**pyrD (Dihydroorotate dehydrogenase (quinone)) in Staphylococcus aureus**

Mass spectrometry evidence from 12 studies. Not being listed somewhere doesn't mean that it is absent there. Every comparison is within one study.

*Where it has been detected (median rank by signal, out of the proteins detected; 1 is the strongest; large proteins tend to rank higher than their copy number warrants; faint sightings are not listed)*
* cultured cells | #380 of 1200 (11 studies, middle half 320 to 490)

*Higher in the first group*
* pooled human serum (2 h) vs RPMI 1640 medium (2 h) — Staphylococcus aureus strain BPH2819 cultured cells — 1.7-fold (n=6)

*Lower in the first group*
* nanopillar surface NW-850-5 vs smooth titanium control surface — Staphylococcus aureus Newman cells recovered from titanium discs after 24 h — 2-fold (n=3)
* crizotinib (0.5x MIC, 1 h) vs untreated — S. aureus Newman cultured in TSB — 2.5-fold (n=3)
* crizotinib (0.5x MIC, 2 h) vs untreated — S. aureus Newman cultured in TSB — 5.8-fold (n=3)
* 500 µM 2,2-dipyridyl (6 h) vs untreated — Staphylococcus aureus USA300 LAC wild-type cells grown in TSB — 3.5-fold (n=3)
* 6 µM L15 (5 h) vs DMSO — Staphylococcus aureus USA300 Lac (JE2) cells — 1.6-fold (n=4)
* growth on bovine serum vs growth on BHI — Staphylococcus aureus JE2 (MRSA) cultures grown on agar — 2-fold (n=5)
* growth in milk vs growth on BHI — Staphylococcus aureus JE2 (MRSA) cultures grown on agar — 1.7-fold (n=5)